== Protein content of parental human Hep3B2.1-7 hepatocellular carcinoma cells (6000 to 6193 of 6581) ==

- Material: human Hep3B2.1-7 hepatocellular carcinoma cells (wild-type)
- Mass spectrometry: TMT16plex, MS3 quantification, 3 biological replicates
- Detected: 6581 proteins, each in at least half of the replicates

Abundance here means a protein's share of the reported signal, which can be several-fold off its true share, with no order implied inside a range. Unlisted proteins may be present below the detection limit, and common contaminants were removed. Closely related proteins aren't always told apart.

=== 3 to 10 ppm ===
gene,description
ABTB2,Ankyrin repeat and BTB/POZ domain-containing protein 2
ACSL5,Long-chain-fatty-acid--CoA ligase 5
ACVR1,Activin receptor type-1
AGAP3,"Arf-GAP with GTPase, ANK repeat and PH domain-containing protein 3"
AKAP10,"A-kinase anchor protein 10, mitochondrial"
ANGPTL8,Angiopoietin-like protein 8
ANKIB1,Ankyrin repeat and IBR domain-containing protein 1
ANKRD27,Ankyrin repeat domain-containing protein 27
ANKRD49,Ankyrin repeat domain-containing protein 49
ANXA8L1,Annexin A8-like protein 1
AP4E1,AP-4 complex subunit epsilon-1
ARID4A,AT-rich interactive domain-containing protein 4A
ATG4B,Cysteine protease ATG4B
ATP1A3,Sodium/potassium-transporting ATPase subunit alpha-3
ATP6V0C,V-type proton ATPase 16 kDa proteolipid subunit c
B3GALNT1,"UDP-GalNAc:beta-1,3-N-acetylgalactosaminyltransferase 1"
BABAM1,BRISC and BRCA1-A complex member 1
BCORL1,BCL-6 corepressor-like protein 1
BLM,RecQ-like DNA helicase BLM
BRCA1,Breast cancer type 1 susceptibility protein
BRPF3,Bromodomain and PHD finger-containing protein 3
C18orf32,UPF0729 protein C18orf32
CCDC80,Coiled-coil domain-containing protein 80
CCNL2,Cyclin-L2
CCNT2,Cyclin-T2
CD99L2,CD99 antigen-like protein 2
CENPN,Centromere protein N
CHN2,Beta-chimaerin
CHPF,Chondroitin sulfate synthase 2
CLCN5,H(+)/Cl(-) exchange transporter 5
CLDND1,Claudin domain-containing protein 1
CLK2,Dual specificity protein kinase CLK2
COQ7,"NADPH-dependent 3-demethoxyubiquinone 3-hydroxylase, mitochondrial"
CSNK2A3,Casein kinase II subunit alpha 3
CUX2,Homeobox protein cut-like 2
CYHR1,Cysteine and histidine-rich protein 1
DDHD2,Triacylglycerol hydrolase DDHD2
DENND3,DENN domain-containing protein 3
DMD,Dystrophin
DNM1,Dynamin-1
DNMT3B,DNA (cytosine-5)-methyltransferase 3B
DOCK8,Dedicator of cytokinesis protein 8
DSC2,Desmocollin-2
EEF1AKMT4,EEF1A lysine methyltransferase 4
EHD3,EH domain-containing protein 3
EMC6,ER membrane protein complex subunit 6
EMSY,BRCA2-interacting transcriptional repressor EMSY
ENC1,Ectoderm-neural cortex protein 1
EPHX2,Bifunctional epoxide hydrolase 2
ERCC6,DNA excision repair protein ERCC-6
ERICH1,Glutamate-rich protein 1
ETV3,ETS translocation variant 3
EVL,Ena/VASP-like protein
FAM193A,Protein FAM193A
FASTKD1,"FAST kinase domain-containing protein 1, mitochondrial"
FBXO28,F-box only protein 28
FGF2,Fibroblast growth factor 2
FIG4,Polyphosphoinositide phosphatase
FOSL2,Fos-related antigen 2
FOXK2,Forkhead box protein K2
GALNT10,Polypeptide N-acetylgalactosaminyltransferase 10
GATA4,Transcription factor GATA-4
GGNBP2,Gametogenetin-binding protein 2
GNAO1,Guanine nucleotide-binding protein G(o) subunit alpha
GPBP1,Vasculin
GPR108,Protein GPR108
GPR143,G-protein coupled receptor 143
GTF2A1,Transcription initiation factor IIA subunit 1
HEG1,Protein HEG homolog 1
HOMER1,Homer protein homolog 1
HPD,4-hydroxyphenylpyruvate dioxygenase
IGF1R,Insulin-like growth factor 1 receptor
INPP1,Inositol polyphosphate 1-phosphatase
ITPK1,Inositol-tetrakisphosphate 1-kinase
KCNAB2,Voltage-gated potassium channel subunit beta-2
KCTD12,BTB/POZ domain-containing protein KCTD12
KCTD9,BTB/POZ domain-containing protein KCTD9
KDM2B,Lysine-specific demethylase 2B
KLB,Beta-klotho
LAMP2,Lysosome-associated membrane glycoprotein 2
LATS1,Serine/threonine-protein kinase LATS1
LMBR1,Limb region 1 protein homolog
LRG1,Leucine-rich alpha-2-glycoprotein
LRP6,Low-density lipoprotein receptor-related protein 6
LRRC8D,Volume-regulated anion channel subunit LRRC8D
LZTS2,Leucine zipper putative tumor suppressor 2
MAPRE3,Microtubule-associated protein RP/EB family member 3
MED21,Mediator of RNA polymerase II transcription subunit 21
MED27,Mediator of RNA polymerase II transcription subunit 27
MED6,Mediator of RNA polymerase II transcription subunit 6
METTL18,Histidine protein methyltransferase 1 homolog
MIEF1,Mitochondrial dynamics protein MIEF1
MIEN1,Migration and invasion enhancer 1
MOCS1,Molybdenum cofactor biosynthesis protein 1
MON1B,Vacuolar fusion protein MON1 homolog B
MTERF4,"Transcription termination factor 4, mitochondrial"
MTMR3,"Phosphatidylinositol-3,5-bisphosphate 3-phosphatase MTMR3"
NABP1,SOSS complex subunit B2
NCOA4,Nuclear receptor coactivator 4
NFATC3,"Nuclear factor of activated T-cells, cytoplasmic 3"
NOL4L,Nucleolar protein 4-like
NR2F2,COUP transcription factor 2
NR2F6,Nuclear receptor subfamily 2 group F member 6
NSMAF,Protein FAN
NTHL1,Endonuclease III-like protein 1
NTS,Neurotensin/neuromedin N
ORM2,Alpha-1-acid glycoprotein 2
ORMDL1,ORM1-like protein 1
PBX2,Pre-B-cell leukemia transcription factor 2
PCBP4,Poly(rC)-binding protein 4
PCGF2,Polycomb group RING finger protein 2
PDCD2L,Programmed cell death protein 2-like
PDK2,"[Pyruvate dehydrogenase (acetyl-transferring)] kinase isozyme 2, mitochondrial"
PDP2,"[Pyruvate dehydrogenase [acetyl-transferring]]-phosphatase 2, mitochondrial"
PEAK1,Inactive tyrosine-protein kinase PEAK1
PEDS1,Plasmanylethanolamine desaturase 1
PHACTR2,Phosphatase and actin regulator 2
PKMYT1,Membrane-associated tyrosine- and threonine-specific cdc2-inhibitory kinase
PLEKHO1,Pleckstrin homology domain-containing family O member 1
POLE2,DNA polymerase epsilon subunit 2
POLR2M,DNA-directed RNA polymerase II subunit GRINL1A
PPP2R2D,Serine/threonine-protein phosphatase 2A 55 kDa regulatory subunit B delta isoform
PRMT6,Protein arginine N-methyltransferase 6
PRNP,Major prion protein
PSEN1,Presenilin-1
PTP4A2,Protein tyrosine phosphatase type IVA 2
PXDC1,PX domain-containing protein 1
PYCARD,Apoptosis-associated speck-like protein containing a CARD
QSOX1,Sulfhydryl oxidase 1
RALGPS2,Ras-specific guanine nucleotide-releasing factor RalGPS2
RASA3,Ras GTPase-activating protein 3
RC3H1,Roquin-1
RFFL,E3 ubiquitin-protein ligase rififylin
RGPD1,RANBP2-like and GRIP domain-containing protein 1
RHBDD2,Rhomboid domain-containing protein 2
RNASEH2B,Ribonuclease H2 subunit B
RNF41,E3 ubiquitin-protein ligase NRDP1
RUNX1,Runt-related transcription factor 1
RWDD1,RWD domain-containing protein 1
SAMD4B,Protein Smaug homolog 2
SCRN2,Secernin-2
SENP2,Sentrin-specific protease 2
SHB,SH2 domain-containing adapter protein B
SHROOM3,Protein Shroom3
SKA2,Spindle and kinetochore-associated protein 2
SLC12A6,Solute carrier family 12 member 6
SLC18B1,MFS-type transporter SLC18B1
SLC25A32,Solute carrier family 25 member 32
SLC25A33,Solute carrier family 25 member 33
SLIT2,Slit homolog 2 protein
SNCA,Alpha-synuclein
SOS1,Son of sevenless homolog 1
SYDE1,Rho GTPase-activating protein SYDE1
TBCK,TBC domain-containing protein kinase-like protein
TCF12,Transcription factor 12
TENM2,Teneurin-2
TFPI,Tissue factor pathway inhibitor
TGM4,Protein-glutamine gamma-glutamyltransferase 4
TK2,"Thymidine kinase 2, mitochondrial"
TMEM184A,Transmembrane protein 184A
TMEM41A,Transmembrane protein 41A
TMEM63A,Mechanosensitive cation channel TMEM63A
TMLHE,"Trimethyllysine dioxygenase, mitochondrial"
TNS2,Tensin-2
TRAF1,TNF receptor-associated factor 1
TRAPPC2L,Trafficking protein particle complex subunit 2-like protein
TRAPPC6B,Trafficking protein particle complex subunit 6B
TRIM38,E3 ubiquitin-protein ligase TRIM38
TRIM41,E3 ubiquitin-protein ligase TRIM41
TSKU,Tsukushi
TSPAN4,Tetraspanin-4
TTF2,Transcription termination factor 2
UBE2D2,Ubiquitin-conjugating enzyme E2 D2
UBN2,Ubinuclein-2
UPF3A,Regulator of nonsense transcripts 3A
UPP1,Uridine phosphorylase 1
USP28,Ubiquitin carboxyl-terminal hydrolase 28
VPS26C,Vacuolar protein sorting-associated protein 26C
WASF1,Actin-binding protein WASF1
WDR54,WD repeat-containing protein 54
WDR7,WD repeat-containing protein 7
ZBED1,E3 SUMO-protein ligase ZBED1
ZBTB1,Zinc finger and BTB domain-containing protein 1
ZBTB38,Zinc finger and BTB domain-containing protein 38
ZFAND5,AN1-type zinc finger protein 5
ZHX1,Zinc fingers and homeoboxes protein 1
ZKSCAN4,Zinc finger protein with KRAB and SCAN domains 4
ZNF22,Zinc finger protein 22
ZNF250,Zinc finger protein 250
ZNF32,Zinc finger protein 32
ZNF414,Zinc finger protein 414
ZNF511,Zinc finger protein 511
ZNF703,Zinc finger protein 703
ZNRF2,E3 ubiquitin-protein ligase ZNRF2